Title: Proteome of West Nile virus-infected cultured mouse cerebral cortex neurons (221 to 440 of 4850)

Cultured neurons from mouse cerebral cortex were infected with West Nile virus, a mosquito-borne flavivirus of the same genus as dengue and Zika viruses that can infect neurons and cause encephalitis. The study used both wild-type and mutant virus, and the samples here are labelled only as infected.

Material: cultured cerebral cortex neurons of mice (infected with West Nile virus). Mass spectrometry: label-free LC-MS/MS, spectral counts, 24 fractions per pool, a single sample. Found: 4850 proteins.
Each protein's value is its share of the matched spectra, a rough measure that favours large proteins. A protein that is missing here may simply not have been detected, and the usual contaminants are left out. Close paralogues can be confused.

gene,description,share (%)
Slc25a4,ADP/ATP translocase 1,0.07
Dhx15,ATP-dependent RNA helicase DHX15,0.07
Ddx1,ATP-dependent RNA helicase DDX1,0.07
Caprin1,Caprin-1,0.069
Actr3,Actin-related protein 3,0.069
Ktn1,Kinectin,0.068
Hnrnpc,Heterogeneous nuclear ribonucleoproteins C1/C2,0.068
Ddx17,Probable ATP-dependent RNA helicase DDX17,0.068
Myo18a,Unconventional myosin-XVIIIa,0.068
Atp5pd,"ATP synthase peripheral stalk subunit d, mitochondrial",0.067
Sf3b3,Splicing factor 3B subunit 3,0.066
H3-3a/H3-5,Histone H3.3,0.066
Idh2,"Isocitrate dehydrogenase [NADP], mitochondrial",0.066
Usp9x,Ubiquitin carboxyl-terminal hydrolase 9X,0.066
Ptbp2,Polypyrimidine tract-binding protein 2,0.066
Ppp2ca,Serine/threonine-protein phosphatase 2A catalytic subunit alpha isoform,0.066
Hnrnpul2,Heterogeneous nuclear ribonucleoprotein U-like protein 2,0.066
Kif5b,Kinesin-1 heavy chain,0.066
Trio,Triple functional domain protein,0.065
Rps27a,Ubiquitin-ribosomal protein eS31 fusion protein,0.065
Bdh1,"D-beta-hydroxybutyrate dehydrogenase, mitochondrial",0.065
Snd1,Staphylococcal nuclease domain-containing protein 1,0.064
Acta2/Actc1/Actg2,"Actin, aortic smooth muscle",0.064
Psma2,Proteasome subunit alpha type-2,0.064
Lonp1,"Lon protease homolog, mitochondrial",0.064
Pcbp2,Poly(rC)-binding protein 2,0.064
Wdr1,WD repeat-containing protein 1,0.063
Ap2a2,AP-2 complex subunit alpha-2,0.063
Pcbp1,Poly(rC)-binding protein 1,0.063
Rps4x,Small ribosomal subunit protein eS4,0.063
Clasp2,CLIP-associating protein 2,0.063
Psmd14,26S proteasome non-ATPase regulatory subunit 14,0.062
Adh5,Alcohol dehydrogenase class-3,0.062
Nap1l4,Nucleosome assembly protein 1-like 4,0.062
Dld,"Dihydrolipoyl dehydrogenase, mitochondrial",0.062
Basp1,Brain acid soluble protein 1,0.061
Lamc1,Laminin subunit gamma-1,0.061
Eif4a3,Eukaryotic initiation factor 4A-III,0.061
Csde1,Cold shock domain-containing protein E1,0.06
Fh,"Fumarate hydratase, mitochondrial",0.06
Psmc6,26S proteasome regulatory subunit 10B,0.06
Psmd3,26S proteasome non-ATPase regulatory subunit 3,0.06
Macroh2a2,Core histone macro-H2A.2,0.06
Psmc5,26S proteasome regulatory subunit 8,0.06
Actn4,Alpha-actinin-4,0.06
Ctnna2,Catenin alpha-2,0.059
Prrc2c,Protein PRRC2C,0.059
Ruvbl2,RuvB-like 2,0.059
Pafah1b1,Platelet-activating factor acetylhydrolase IB subunit beta,0.059
Eef1g,Elongation factor 1-gamma,0.059
Copb1,Coatomer subunit beta,0.059
Psmc2,26S proteasome regulatory subunit 7,0.059
Cirbp,Cold-inducible RNA-binding protein,0.059
Atrx,Transcriptional regulator ATRX,0.059
Rpsa,Small ribosomal subunit protein uS2,0.059
Dnm1l,Dynamin-1-like protein,0.058
Pygb,"Glycogen phosphorylase, brain form",0.058
Clasp1,CLIP-associating protein 1,0.058
Dync1i2,Cytoplasmic dynein 1 intermediate chain 2,0.058
Xpo1,Exportin-1,0.058
Hmgn2,Non-histone chromosomal protein HMG-17,0.058
Ccar2,Cell cycle and apoptosis regulator protein 2,0.058
Gpi,Glucose-6-phosphate isomerase,0.057
Rpl7,Large ribosomal subunit protein uL30,0.057
Epb41l1,Band 4.1-like protein 1,0.057
Smc1a,Structural maintenance of chromosomes protein 1A,0.057
Psma5,Proteasome subunit alpha type-5,0.057
Ogdh,2-oxoglutarate dehydrogenase complex component E1,0.057
Dctn2,Dynactin subunit 2,0.057
Uggt1,UDP-glucose:glycoprotein glucosyltransferase 1,0.057
Fubp1,Far upstream element-binding protein 1,0.056
Eif4h,Eukaryotic translation initiation factor 4H,0.056
Ndufs1,"NADH-ubiquinone oxidoreductase 75 kDa subunit, mitochondrial",0.056
Asns,Asparagine synthetase [glutamine-hydrolyzing],0.056
Afdn,Afadin,0.056
Pdia4,Protein disulfide-isomerase A4,0.056
Hnrnph2,Heterogeneous nuclear ribonucleoprotein H2,0.056
Top1,DNA topoisomerase 1,0.056
Mif,Macrophage migration inhibitory factor,0.056
H2az2/H2az1,Histone H2A.V,0.055
Uqcrc2,"Cytochrome b-c1 complex subunit 2, mitochondrial",0.055
Vars1,Valine--tRNA ligase,0.055
Glud1,"Glutamate dehydrogenase 1, mitochondrial",0.055
Rufy3,Protein RUFY3,0.055
Srgap2,SLIT-ROBO Rho GTPase-activating protein 2,0.055
Add2,Beta-adducin,0.055
Ezr,Ezrin,0.054
Safb/Safb2,Scaffold attachment factor B1,0.054
Rps2,Small ribosomal subunit protein uS5,0.054
Idh3a,"Isocitrate dehydrogenase [NAD] subunit alpha, mitochondrial",0.054
Opa1,"Dynamin-like GTPase OPA1, mitochondrial",0.054
Acot7,Cytosolic acyl coenzyme A thioester hydrolase,0.054
Ppp1ca,Serine/threonine-protein phosphatase PP1-alpha catalytic subunit,0.054
Septin7,Septin-7,0.054
Phgdh,D-3-phosphoglycerate dehydrogenase,0.054
Mapre1,Microtubule-associated protein RP/EB family member 1,0.054
Clip2,CAP-Gly domain-containing linker protein 2,0.054
Iars1,"Isoleucine--tRNA ligase, cytoplasmic",0.053
Yars1,"Tyrosine--tRNA ligase, cytoplasmic",0.053
Anp32a,Acidic leucine-rich nuclear phosphoprotein 32 family member A,0.053
Tufm,"Elongation factor Tu, mitochondrial",0.053
Rtcb,RNA-splicing ligase RtcB homolog,0.053
Pebp1,Phosphatidylethanolamine-binding protein 1,0.053
Cbx3,Chromobox protein homolog 3,0.053
Acaca,Acetyl-CoA carboxylase 1,0.053
Dars1,"Aspartate--tRNA ligase, cytoplasmic",0.053
Smc3,Structural maintenance of chromosomes protein 3,0.053
Supt16h,FACT complex subunit SPT16,0.052
Tln1,Talin-1,0.052
Rars1,"Arginine--tRNA ligase, cytoplasmic",0.052
Tmpo,"Lamina-associated polypeptide 2, isoforms beta/delta/epsilon/gamma",0.052
Mars1,"Methionine--tRNA ligase, cytoplasmic",0.052
Eif3d,Eukaryotic translation initiation factor 3 subunit D,0.052
Prdx1,Peroxiredoxin-1,0.052
Ckap4,Cytoskeleton-associated protein 4,0.052
Dnmt1,DNA (cytosine-5)-methyltransferase 1,0.052
Parp1,Poly [ADP-ribose] polymerase 1,0.052
Dock7,Dedicator of cytokinesis protein 7,0.052
Cs,"Citrate synthase, mitochondrial",0.052
Lamb1,Laminin subunit beta-1,0.052
Nap1l1,Nucleosome assembly protein 1-like 1,0.052
Ppid,Peptidyl-prolyl cis-trans isomerase D,0.051
Copg1,Coatomer subunit gamma-1,0.051
Dpysl4,Dihydropyrimidinase-related protein 4,0.051
Rpn1,Dolichyl-diphosphooligosaccharide--protein glycosyltransferase subunit 1,0.051
Ahcy,Adenosylhomocysteinase,0.051
Psma4,Proteasome subunit alpha type-4,0.051
Atp5po,"ATP synthase peripheral stalk subunit OSCP, mitochondrial",0.051
Atp6v1e1,V-type proton ATPase subunit E 1,0.051
Dnaja1,DnaJ homolog subfamily A member 1,0.051
Kif1a,Kinesin-like protein KIF1A,0.051
Eif3b,Eukaryotic translation initiation factor 3 subunit B,0.05
Nsf,Vesicle-fusing ATPase,0.05
Aldh18a1,Delta-1-pyrroline-5-carboxylate synthase,0.05
Vps35,Vacuolar protein sorting-associated protein 35,0.05
Ddx21,Nucleolar RNA helicase 2,0.05
Nop56,Nucleolar protein 56,0.05
Polr2a,DNA-directed RNA polymerase II subunit RPB1,0.05
Skp1,S-phase kinase-associated protein 1,0.05
Dync1li1,Cytoplasmic dynein 1 light intermediate chain 1,0.05
Gprin1,G protein-regulated inducer of neurite outgrowth 1,0.05
Naa15,"N-alpha-acetyltransferase 15, NatA auxiliary subunit",0.05
Tpp2,Tripeptidyl-peptidase 2,0.05
Eif4g1,Eukaryotic translation initiation factor 4 gamma 1,0.05
Ddx3x,ATP-dependent RNA helicase DDX3X,0.049
Atxn10,Ataxin-10,0.049
Erc1,ELKS/Rab6-interacting/CAST family member 1,0.049
Ruvbl1,RuvB-like 1,0.049
Add1,Alpha-adducin,0.049
Psmd12,26S proteasome non-ATPase regulatory subunit 12,0.049
Upf1,Regulator of nonsense transcripts 1,0.049
Atic,Bifunctional purine biosynthesis protein ATIC,0.049
Usp7,Ubiquitin carboxyl-terminal hydrolase 7,0.049
Rbmx/Rbmxl1,"RNA-binding motif protein, X chromosome",0.049
Znf638,Zinc finger protein 638,0.049
Erp29,Endoplasmic reticulum resident protein 29,0.049
Prep,Prolyl endopeptidase,0.049
Atp1a1,Sodium/potassium-transporting ATPase subunit alpha-1,0.049
Ddb1,DNA damage-binding protein 1,0.049
Cndp2,Cytosolic non-specific dipeptidase,0.049
Ranbp2,E3 SUMO-protein ligase RanBP2,0.049
Ganab,Neutral alpha-glucosidase AB,0.049
Uba2,SUMO-activating enzyme subunit 2,0.049
Ccdc88a,Girdin,0.048
Rdx,Radixin,0.048
Rps8,Small ribosomal subunit protein eS8,0.047
U2surp,U2 snRNP-associated SURP motif-containing protein,0.047
Kif21b,Kinesin-like protein KIF21B,0.047
Txnrd1,"Thioredoxin reductase 1, cytoplasmic",0.047
Rplp0,Large ribosomal subunit protein uL10,0.047
Cdc5l,Cell division cycle 5-like protein,0.047
Ssb,Lupus La protein homolog,0.047
Ldhb,L-lactate dehydrogenase B chain,0.047
Dst,Dystonin,0.047
Ube2v1,Ubiquitin-conjugating enzyme E2 variant 1,0.047
Dmxl2,DmX-like protein 2,0.047
Ldha,L-lactate dehydrogenase A chain,0.047
Gart,Trifunctional purine biosynthetic protein adenosine-3,0.047
Hnrnpll,Heterogeneous nuclear ribonucleoprotein L-like,0.047
Rab7a,Ras-related protein Rab-7a,0.047
Lama1,Laminin subunit alpha-1,0.047
Map1a,Microtubule-associated protein 1A,0.047
Hadha,"Trifunctional enzyme subunit alpha, mitochondrial",0.047
Trim2,Tripartite motif-containing protein 2,0.047
Plcb1,"1-phosphatidylinositol 4,5-bisphosphate phosphodiesterase beta-1",0.047
Thop1,Thimet oligopeptidase,0.047
Smarcc2,SWI/SNF complex subunit SMARCC2,0.047
Nme1,Nucleoside diphosphate kinase A,0.047
Mtcl3,Microtubule cross-linking factor 3,0.047
Rplp2,Large ribosomal subunit protein P2,0.047
Cnot1,CCR4-NOT transcription complex subunit 1,0.047
Macroh2a1,Core histone macro-H2A.1,0.046
Dclk2,Serine/threonine-protein kinase DCLK2,0.046
Srrt,Serrate RNA effector molecule homolog,0.046
Trap1,"Heat shock protein 75 kDa, mitochondrial",0.046
Pdha1,"Pyruvate dehydrogenase E1 component subunit alpha, somatic form, mitochondrial",0.046
Oat,"Ornithine aminotransferase, mitochondrial",0.046
Rplp1,Large ribosomal subunit protein P1,0.046
Celf2,CUGBP Elav-like family member 2,0.046
Copb2,Coatomer subunit beta',0.046
Hcfc1,Host cell factor 1,0.046
Rps15,Small ribosomal subunit protein uS19,0.045
Rpl23,Large ribosomal subunit protein uL14,0.045
Sec23a,Protein transport protein Sec23A,0.045
Api5,Apoptosis inhibitor 5,0.045
Atp5f1d,"ATP synthase F(1) complex subunit delta, mitochondrial",0.045
Set,Protein SET,0.045
Eif4b,Eukaryotic translation initiation factor 4B,0.045
Sae1,SUMO-activating enzyme subunit 1,0.045
Bzw1,eIF5-mimic protein 2,0.045
Dstn,Destrin,0.045
Rpl22,Large ribosomal subunit protein eL22,0.045
Ap3d1,AP-3 complex subunit delta-1,0.045
Ubap2l,Ubiquitin-associated protein 2-like,0.044
Eif3c,Eukaryotic translation initiation factor 3 subunit C,0.044
Ctnnb1,Catenin beta-1,0.044
Rps17,Small ribosomal subunit protein eS17,0.044
Eif4g3,Eukaryotic translation initiation factor 4 gamma 3,0.044
Septin11,Septin-11,0.044
Ap1b1,AP-1 complex subunit beta-1,0.044